Title: Caenorhabditis elegans CaDmium Responsive (cdr-7)

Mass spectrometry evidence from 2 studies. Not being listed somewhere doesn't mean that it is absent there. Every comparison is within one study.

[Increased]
  adult day 12 vs adult day 2, both control RNAi, in whole adult Caenorhabditis elegans worms fed E. coli HT115: 2-fold (n=5)

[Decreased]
  UV-B (60 mJ/cm2, 6 h) vs mock treatment, in whole L1 larvae of Caenorhabditis elegans lin-52(n771) mutants: 1.9-fold (n=5)
  tif-1A RNAi vs control RNAi at adult day 12, in whole adult Caenorhabditis elegans worms fed E. coli HT115: 2.6-fold (n=5)